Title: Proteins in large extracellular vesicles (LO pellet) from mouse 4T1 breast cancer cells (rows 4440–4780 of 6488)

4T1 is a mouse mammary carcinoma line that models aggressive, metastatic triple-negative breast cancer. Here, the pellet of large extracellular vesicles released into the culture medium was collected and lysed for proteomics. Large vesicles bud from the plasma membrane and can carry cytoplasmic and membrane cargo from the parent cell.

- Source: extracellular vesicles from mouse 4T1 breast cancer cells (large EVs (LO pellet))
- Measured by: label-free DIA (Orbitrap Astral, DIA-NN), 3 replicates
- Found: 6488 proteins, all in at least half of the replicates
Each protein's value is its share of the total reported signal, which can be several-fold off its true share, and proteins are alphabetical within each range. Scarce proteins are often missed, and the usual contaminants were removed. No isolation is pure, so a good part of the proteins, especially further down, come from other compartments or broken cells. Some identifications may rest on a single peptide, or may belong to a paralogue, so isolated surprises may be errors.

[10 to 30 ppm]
Abca2 [P41234]: annotated in: endosome membrane and lysosome; Abcb4 [P21440]: annotated in: cell membrane and apical cell membrane; Abhd6 [Q8R2Y0]: annotated in: late endosome membrane and lysosome; Acacb [E9Q4Z2]: annotated in: mitochondrion; Acbd5 [Q5XG73]: annotated in: peroxisome; Acsf3 [Q3URE1]: annotated in: mitochondrion; Acsl1 [P41216]: annotated in: mitochondrion and peroxisome; Adar [Q99MU3]: annotated in: cytoplasm and nucleus; Adck5 [Q80V03]: annotated in: membrane; Akt2 [Q60823]: annotated in: cytoplasm and nucleus; Alkbh3 [Q8K1E6]: annotated in: nucleus and cytoplasm; Amfr [Q9R049]: annotated in: endoplasmic reticulum.
Amot [Q8VHG2]: annotated in: cell junction and tight junction; Ank1 [Q02357]: annotated in: cytoplasm and cytoskeleton; Appl2 [Q8K3G9]: annotated in: early endosome membrane and nucleus; Arap1 [Q4LDD4]: annotated in: cytoplasm and Golgi; Arfgap3 [Q9D8S3]: annotated in: cytoplasm and Golgi; Arfip2 [Q8K221]: annotated in: Golgi; Arhgef18 [Q6P9R4]: annotated in: cytoplasm and cytoskeleton; Arl13b [Q640N2]: annotated in: cell projection and cilium membrane; Arl15 [Q8BGR6]; Ate1 [Q9Z2A5]: annotated in: nucleus and cytoplasm; Atg2b [Q80XK6]: annotated in: preautophagosomal structure membrane and lipid droplet; Atp8b1 [Q148W0]: annotated in: cell membrane and apical cell membrane.
Atp8b2 [P98199]: annotated in: cell membrane and endoplasmic reticulum; Atpaf2 [Q91YY4]: annotated in: mitochondrion; Aurkaip1 [Q9DCJ7]: annotated in: mitochondrion and nucleus; Baz1b [Q9Z277]: annotated in: nucleus; Becn1 [O88597]: annotated in: cytoplasm and Golgi; Bud23 [Q9CY21]: annotated in: nucleus and nucleoplasm; Cab39l [Q9DB16]; Card19 [Q9D1I2]: annotated in: endoplasmic reticulum and mitochondrion; Ccdc50 [Q810U5]: annotated in: cytoplasm; Ccnk [O88874]: annotated in: nucleus; Cda [P56389]; Cdc34 [Q8CFI2]: annotated in: cytoplasm and nucleus.
Cers6 [Q8C172]: annotated in: endoplasmic reticulum; Ciao3 [Q7TMW6]; Cnot11 [Q9CWN7]: annotated in: cytoplasm and nucleus; Cnot2 [Q8C5L3]: annotated in: cytoplasm and nucleus; Cobl [Q5NBX1]: annotated in: cell membrane and cytoplasm; Coq4 [Q8BGB8]: annotated in: mitochondrion; Cpa1 [Q7TPZ8]: annotated in: secreted; Cpped1 [Q8BFS6]: annotated in: cytoplasm; Ctr9 [Q62018]: annotated in: nucleus; Cttnbp2nl [Q99LJ0]: annotated in: cell projection and lamellipodium; Dcbld2 [Q91ZV3]: annotated in: membrane; Dcp1a [Q91YD3]: annotated in: cytoplasm and p-body.
Ddx56 [Q9D0R4]: annotated in: nucleus and nucleolus; Derpc [P0CG14]: annotated in: nucleus; Diaph2 [O70566]; Diaph3 [Q9Z207]: annotated in: cytoplasm and nucleus; Dlg5 [E9Q9R9]: annotated in: cell junction and cell membrane; Dnajb2 [Q9QYI5]: annotated in: cytoplasm and nucleus; Dnajc17 [Q91WT4]: annotated in: cytoplasm and nucleus; Dpy30 [Q99LT0]: annotated in: nucleus and Golgi; Dusp14 [Q9JLY7]; Edc3 [Q8K2D3]: annotated in: cytoplasm and p-body; Edil3 [O35474]: annotated in: secreted; Efnb2 [P52800]: annotated in: cell membrane and cell junction.
Egln1 [Q91YE3]: annotated in: cytoplasm and nucleus; Ehmt2 [Q9Z148]: annotated in: nucleus and chromosome; Eif2d [Q61211]: annotated in: cytoplasm; Ep300 [B2RWS6]: annotated in: cytoplasm and nucleus; Erc1 [Q99MI1]: annotated in: cytoplasm and cytoskeleton; Etnk1 [Q9D4V0]: annotated in: cytoplasm; Extl3 [Q9WVL6]: annotated in: endoplasmic reticulum and Golgi; F13a1 [Q8BH61]: annotated in: cytoplasm and secreted; F2r [P30558]: annotated in: cell membrane; Fam167a [Q6P1G6]; Fam53c [Q8BXQ8]; Fblim1 [Q71FD7]: annotated in: cell junction and focal adhesion.
Fbxl8 [Q8CIG9]; Fgd3 [O88842]: annotated in: cytoplasm and cytoskeleton; Fgfr2 [P21803]: annotated in: cell membrane and Golgi; Frs2 [Q8C180]: annotated in: membrane; Fto [Q8BGW1]: annotated in: nucleus and cytoplasm; Fut11 [Q8BHC9]: annotated in: endoplasmic reticulum; Fxn [O35943]: annotated in: mitochondrion and cytoplasm; Fxr2 [Q9WVR4]: annotated in: cytoplasm and cytoplasmic ribonucleoprotein granule; G6pc3 [Q6NSQ9]: annotated in: endoplasmic reticulum; Ggcx [Q9QYC7]: annotated in: endoplasmic reticulum; Gins1 [Q9CZ15]: annotated in: nucleus and chromosome; Gnl2 [Q99LH1]: annotated in: nucleus and nucleolus.
Golm1 [Q91XA2]: annotated in: Golgi; Gpam [Q61586]: annotated in: mitochondrion; Gpkow [Q56A08]: annotated in: nucleus; Gpr89 [Q8BS95]: annotated in: Golgi; Gtpbp3 [Q923K4]: annotated in: mitochondrion; Hagh [Q99KB8]: annotated in: mitochondrion and cytoplasm; Haus8 [Q99L00]: annotated in: cytoplasm and cytoskeleton; Hccs [P53702]: annotated in: mitochondrion and membrane; Hemk2 [Q6SKR2]: annotated in: nucleus; Hint3 [Q9CPS6]: annotated in: cytoplasm and nucleus; Hmbs [P22907]: annotated in: cytoplasm and cytosol; Hmmr [Q00547]: annotated in: cell surface and cytoplasm.
Ik [Q9Z1M8]: annotated in: nucleus and nucleoplasm; Il17ra [Q60943]: annotated in: cell membrane; Inpp5f [Q8CDA1]: annotated in: membrane and clathrin-coated pit; Ints1 [Q6P4S8]: annotated in: nucleus; Ints3 [Q7TPD0]: annotated in: nucleus and cytoplasm; Ints6 [Q6PCM2]: annotated in: nucleus and chromosome; Ints9 [Q8K114]: annotated in: nucleus and cytoplasm; Irs2 [P81122]: annotated in: cytoplasm and cytosol; Isca2 [Q9DCB8]: annotated in: mitochondrion; Itga8 [A2ARA8]: annotated in: membrane and cell membrane; Khnyn [Q80U38]; Kif20a [P97329]: annotated in: Golgi and cytoplasm.
Krit1 [Q6S5J6]: annotated in: cytoplasm and cytoskeleton; Lamb2 [Q61292]: annotated in: secreted and extracellular space; Ldhd [Q7TNG8]: annotated in: mitochondrion; Leo1 [Q5XJE5]: annotated in: nucleus; Lgr4 [A2ARI4]: annotated in: cell membrane; Limd2 [Q8BGB5]: annotated in: cytoplasm and nucleus; Limk2 [O54785]: annotated in: cytoplasm and cytoskeleton; Lipg [Q9WVG5]: annotated in: secreted; Lonp2 [Q9DBN5]: annotated in: peroxisome; Lpar1 [P61793]: annotated in: cell surface and cell membrane; Lrrc8b [Q5DU41]: annotated in: cell membrane and endoplasmic reticulum; Lztfl1 [Q9JHQ5]: annotated in: cytoplasm.
Mapk8 [Q91Y86]: annotated in: cytoplasm and nucleus; Med28 [Q920D3]: annotated in: nucleus and cytoplasm; Megf8 [P60882]: annotated in: membrane; Mettl14 [Q3UIK4]: annotated in: nucleus; Mfn1 [Q811U4]: annotated in: mitochondrion; Mon1a [Q6PDG8]; Mpzl3 [Q3V3F6]: annotated in: membrane; Mrgpre [Q91ZB7]: annotated in: cell membrane; Mrpl15 [Q9CPR5]: annotated in: mitochondrion; Mrpl40 [Q9Z2Q5]: annotated in: mitochondrion; Mrpl44 [Q9CY73]: annotated in: mitochondrion; Mrpl47 [Q8K2Y7]: annotated in: mitochondrion.
Mrpl52 [Q9D0Y8]: annotated in: mitochondrion; Mrpl55 [Q9CZ83]: annotated in: mitochondrion; Mrps12 [O35680]: annotated in: mitochondrion; Mrps31 [Q61733]: annotated in: mitochondrion; Mrps33 [Q9D2R8]: annotated in: mitochondrion; Msra [Q9D6Y7]: annotated in: mitochondrion and cytoplasm; Msrb2 [Q78J03]: annotated in: mitochondrion; mt-Co3 [P00416]: annotated in: mitochondrion; Nadk2 [Q8C5H8]: annotated in: mitochondrion; Nagpa [Q8BJ48]: annotated in: Golgi; Ndfip2 [Q91ZP6]: annotated in: endosome membrane and Golgi; Ndufa1 [O35683]: annotated in: mitochondrion.
Ndufaf4 [Q9D1H6]: annotated in: mitochondrion and membrane; Neu1 [O35657]: annotated in: lysosome and cell membrane; Nfatc2 [Q60591]: annotated in: cytoplasm and nucleus; Nfyc [P70353]: annotated in: nucleus; Nlrx1 [Q3TL44]: annotated in: mitochondrion; Nol9 [Q3TZX8]: annotated in: nucleus and nucleolus; Nup153 [E9Q3G8]: annotated in: nucleus and nuclear pore complex; Nup160 [Q9Z0W3]: annotated in: nucleus and nuclear pore complex; Nup50 [Q9JIH2]: annotated in: nucleus and nuclear pore complex; Obi1 [Q8K2Y0]: annotated in: chromosome; Ovca2 [Q9D7E3]; P4ha2 [Q60716]: annotated in: endoplasmic reticulum.
Parp10 [Q8CIE4]: annotated in: cytoplasm and nucleus; Patl1 [Q3TC46]: annotated in: cytoplasm and p-body; Pcmtd1 [P59913]: annotated in: cytoplasm and membrane; Pcnp [Q6P8I4]: annotated in: nucleus; Pds5a [Q6A026]: annotated in: nucleus; Pea15 [Q62048]: annotated in: cytoplasm; Phldb1 [Q6PDH0]; Pik3cb [Q8BTI9]: annotated in: cytoplasm and nucleus; Pip4k2a [O70172]: annotated in: cell membrane and nucleus; Pkp4 [Q68FH0]: annotated in: cell junction and desmosome; Plaat3 [Q8R3U1]: annotated in: cell membrane and cytoplasm; Plekho1 [Q9JIY0]: annotated in: cell membrane and nucleus.
Pogz [Q8BZH4]: annotated in: nucleus and chromosome; Polr1b [P70700]: annotated in: nucleus and nucleolus; Polr2h [Q923G2]: annotated in: nucleus and nucleolus; Pop7 [Q9DCH2]: annotated in: nucleus and nucleolus; Ppm1l [Q8BHN0]: annotated in: membrane; Ppox [P51175]: annotated in: mitochondrion; Ppp2r5b [Q6PD28]: annotated in: cytoplasm; Prkce [P16054]: annotated in: cytoplasm and cytoskeleton; Prmt6 [Q6NZB1]: annotated in: nucleus; Prp4k [Q61136]: annotated in: nucleus and chromosome; Psenen [Q9CQR7]: annotated in: endoplasmic reticulum and Golgi; Psme3ip1 [Q91WE2]: annotated in: nucleus.
Ptrhd1 [D3Z4S3]; Pygl [Q9ET01]: annotated in: cytoplasm and cytosol; Q8C3W1 (Uncharacterized protein C1orf198 homolog): annotated in: cytoplasm; Rab11fip5 [Q8R361]: annotated in: cytoplasm and recycling endosome membrane; Rab3ip [Q68EF0]: annotated in: cytoplasm and nucleus; Rab43 [Q8CG50]: annotated in: cytoplasmic vesicle and phagosome; Raet1c [O08604]: annotated in: cell membrane; Raf1 [Q99N57]: annotated in: cytoplasm and cell membrane; Ralgapa2 [A3KGS3]: annotated in: cytoplasm; Rassf1 [Q99MK9]: annotated in: cytoplasm and cytoskeleton; Rbm15 [Q0VBL3]: annotated in: nucleus and nucleoplasm; Rbm26 [Q6NZN0].
Rbm5 [Q91YE7]: annotated in: nucleus; Rcbtb1 [Q6NXM2]: annotated in: nucleus; Retreg1 [Q8VE91]: annotated in: Golgi and endoplasmic reticulum; Rfc1 [P35601]: annotated in: nucleus; Rgs19 [Q9CX84]: annotated in: membrane; Rnaseh2a [Q9CWY8]: annotated in: nucleus; Rnf11 [Q9QYK7]: annotated in: early endosome and recycling endosome; Rnf20 [Q5DTM8]: annotated in: nucleus; Rnf214 [Q8BFU3]; Rpp40 [Q8R1F9]: annotated in: nucleus and nucleolus; Scara5 [Q8K299]: annotated in: cell membrane; Sema3f [O88632]: annotated in: secreted.
Serinc5 [Q8BHJ6]: annotated in: cell membrane; Sfr1 [Q8BP27]: annotated in: nucleus; Sh3pxd2a [O89032]: annotated in: cytoplasm and cell projection; Sigmar1 [O55242]: annotated in: nucleus and cytoplasmic vesicle; Sin3a [Q60520]: annotated in: nucleus and nucleolus; Slc25a44 [Q8BGF9]: annotated in: mitochondrion; Slc25a46 [Q9CQS4]: annotated in: mitochondrion; Slc27a1 [Q60714]: annotated in: cell membrane and mitochondrion; Slc2a9 [Q3T9X0]: annotated in: basolateral cell membrane and apical cell membrane; Slc30a4 [O35149]: annotated in: endosome membrane and late endosome membrane; Slc7a11 [Q9WTR6]: annotated in: cell membrane and cell projection; Sltm [Q8CH25]: annotated in: nucleus.
Smad4 [P97471]: annotated in: cytoplasm and nucleus; Smg9 [Q9DB90]; Smn1 [P97801]: annotated in: nucleus and gem; Smndc1 [Q8BGT7]: annotated in: nucleus and cajal body; Smug1 [Q6P5C5]: annotated in: nucleus; Smyd3 [Q9CWR2]: annotated in: cytoplasm and nucleus; Spag1 [Q80ZX8]: annotated in: cytoplasm and dynein axonemal particle; Spag7 [Q7TNE3]: annotated in: nucleus; Sparc [P07214]: annotated in: secreted and extracellular space; Spint2 [Q9WU03]: annotated in: cell membrane and cytoplasm; Spn [P15702]: annotated in: membrane and cell projection; Srek1 [Q8BZX4]: annotated in: nucleus.
St3gal6 [Q8VIB3]: annotated in: Golgi; Stap2 [Q8R0L1]: annotated in: cytoplasm and membrane; Tbc1d23 [Q8K0F1]: annotated in: Golgi and cytoplasmic vesicle; Tctn1 [Q8BZ64]: annotated in: cytoplasm and cytoskeleton; Tex10 [Q3URQ0]: annotated in: nucleus and nucleolus; Tex30 [Q3TUU5]; Tgfbi [P82198]: annotated in: secreted and extracellular space; Thoc7 [Q7TMY4]: annotated in: cytoplasm and nucleus; Tjap1 [Q9DCD5]: annotated in: Golgi and cell junction; Tmod2 [Q9JKK7]: annotated in: cytoplasm and cytoskeleton; Tnik [P83510]: annotated in: nucleus and cytoplasm; Tnip1 [Q9WUU8]: annotated in: cytoplasm and nucleus.
Tnk2 [O54967]: annotated in: cell membrane and nucleus; Tns2 [Q8CGB6]: annotated in: cell junction and focal adhesion; Toe1 [Q9D2E2]: annotated in: nucleus and nucleolus; Tomm40l [Q9CZR3]: annotated in: mitochondrion; Trim33 [Q99PP7]: annotated in: nucleus; Trim65 [Q8BFW4]: annotated in: cytoplasm; Trmt6 [Q8CE96]: annotated in: nucleus; Tsc22d4 [Q9EQN3]: annotated in: nucleus and cytoplasm; Tsen34 [Q8BMZ5]: annotated in: nucleus and nucleolus; Tsfm [Q9CZR8]: annotated in: mitochondrion; Ttl [P38585]; Ttpal [Q9D3D0].
Tubb2b [Q9CWF2]: annotated in: cytoplasm and cytoskeleton; Txndc15 [Q6P6J9]: annotated in: cell projection and cilium membrane; Ubl7 [Q91W67]; Ubqln4 [Q99NB8]: annotated in: nucleus and cytoplasm; Uqcc4 [Q6RUT7]: annotated in: mitochondrion; Uri1 [Q3TLD5]: annotated in: nucleus and cytoplasm; Ust [Q8BUB6]: annotated in: Golgi; Vamp3 [P63024]: annotated in: early endosome membrane and recycling endosome membrane; Vezt [Q3ZK22]: annotated in: cell membrane and cell projection; Wasf1 [Q8R5H6]: annotated in: cytoplasm and cytoskeleton; Wdr46 [Q9Z0H1]: annotated in: nucleus and nucleolus; Wdr54 [Q9R0D8]: annotated in: vesicle and cytoplasm.
Wdr74 [Q8VCG3]: annotated in: nucleus and nucleolus; Wtap [Q9ER69]: annotated in: nucleus and nucleoplasm; Xiap [Q60989]: annotated in: cytoplasm and nucleus; Ypel5 [P62700]: annotated in: nucleus and cytoplasm; Zdhhc3 [Q8R173]: annotated in: Golgi; Zdhhc6 [Q9CPV7]: annotated in: endoplasmic reticulum; Zfp36l2 [P23949]: annotated in: nucleus and cytoplasm.

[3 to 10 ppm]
Abcf3 [Q8K268]; Acad11 [Q80XL6]: annotated in: peroxisome and mitochondrion; Adcy9 [P51830]: annotated in: cell membrane; Aldh6a1 [Q9EQ20]: annotated in: mitochondrion; Anapc10 [Q8K2H6]; Arfgef2 [A2A5R2]: annotated in: cytoplasm and membrane; Aup1 [P70295]: annotated in: endoplasmic reticulum and lipid droplet; Bckdhb [Q6P3A8]: annotated in: mitochondrion; Bcl2l11 [O54918]: annotated in: membrane and mitochondrion; Camsap3 [Q80VC9]: annotated in: cytoplasm and cytoskeleton; Ccbe1 [Q3MI99]: annotated in: secreted; Coq5 [Q9CXI0]: annotated in: mitochondrion; Cwc22 [Q8C5N3]: annotated in: nucleus; Ddt [O35215]: annotated in: cytoplasm; Dhrsx [Q8VBZ0]: annotated in: lipid droplet and secreted; Dsc2 [P55292]: annotated in: cell membrane and cell junction; Eeig2 [Q8BQS4]; Epg5 [Q80TA9]: annotated in: cytoplasm and perinuclear region; Fbxo21 [Q8VDH1]; Flcn [Q8QZS3]: annotated in: lysosome and cytoplasm; Gfap [P03995]: annotated in: cytoplasm; Hdhd5 [Q91WM2]; Hnrnpa0 [Q9CX86]: annotated in: nucleus; Ifi30 [Q9ESY9]: annotated in: secreted and lysosome; Imp3 [Q921Y2]: annotated in: nucleus and nucleolus; Klhl20 [Q8VCK5]: annotated in: cytoplasm and perinuclear region; Lcat [P16301]: annotated in: secreted; Mapre2 [Q8R001]: annotated in: cytoplasm and cytoskeleton; Mbtps1 [Q9WTZ2]: annotated in: endoplasmic reticulum and Golgi; Mfsd5 [Q921Y4]: annotated in: cell membrane.
Mndal [D0QMC3]: annotated in: nucleus; Mrpl58 [Q8R035]: annotated in: mitochondrion; Ndrg2 [Q9QYG0]: annotated in: cytoplasm and perinuclear region; Ntmt1 [Q8R2U4]: annotated in: nucleus; Nudt14 [Q9D142]: annotated in: cytoplasm; Osbpl2 [Q8BX94]: annotated in: cytoplasm and cytosol; Pcbd2 [Q9CZL5]; Pcnt [P48725]: annotated in: cytoplasm and cytoskeleton; Pes1 [Q9EQ61]: annotated in: nucleus and nucleolus; Pex13 [Q9D0K1]: annotated in: peroxisome; Phlpp2 [Q8BXA7]: annotated in: cytoplasm and membrane; Pick1 [Q62083]: annotated in: cytoplasm and perinuclear region; Ppig [A2AR02]: annotated in: nucleus; Rbfox2 [Q8BP71]: annotated in: nucleus and cytoplasm; Rbm14 [Q8C2Q3]: annotated in: nucleus and nucleolus; Rc3h1 [Q4VGL6]: annotated in: cytoplasm and p-body; Rnf2 [Q9CQJ4]: annotated in: nucleus and cytoplasm; Rpl7l1 [Q9D8M4]; S1pr2 [P52592]: annotated in: cell membrane; Scai [Q8C8N2]: annotated in: membrane and nucleus; Selenok [Q9JLJ1]: annotated in: endoplasmic reticulum and cell membrane; Shisa4 [Q8CA71]: annotated in: membrane; Slc22a4 [Q9Z306]: annotated in: apical cell membrane and mitochondrion; Slc25a36 [Q922G0]: annotated in: mitochondrion; Slc25a40 [Q8BGP6]: annotated in: mitochondrion; Smpd1 [Q04519]: annotated in: lysosome and lipid droplet; Timm23 [Q9WTQ8]: annotated in: mitochondrion; Tmem177 [Q8BPE4]: annotated in: mitochondrion; Tmem67 [Q8BR76]: annotated in: cell membrane and endoplasmic reticulum; Tnfrsf12a [Q9CR75]: annotated in: membrane.
Tp53rkb [Q99PW4]: annotated in: nucleus; Tpmt [O55060]: annotated in: cytoplasm; Ttc5 [Q99LG4]: annotated in: nucleus and cytoplasm; Tusc3 [Q8BTV1]: annotated in: endoplasmic reticulum; Txlng [Q8BHN1]: annotated in: nucleus and cytoplasm; Usp12 [Q9D9M2]: annotated in: nucleus and cytoplasm; Zdhhc17 [Q80TN5]: annotated in: Golgi and cytoplasmic vesicle membrane; Zdhhc9 [P59268]: annotated in: endoplasmic reticulum and Golgi; Zwilch [Q8R060]: annotated in: chromosome and centromere; Zyg11b [Q3UFS0].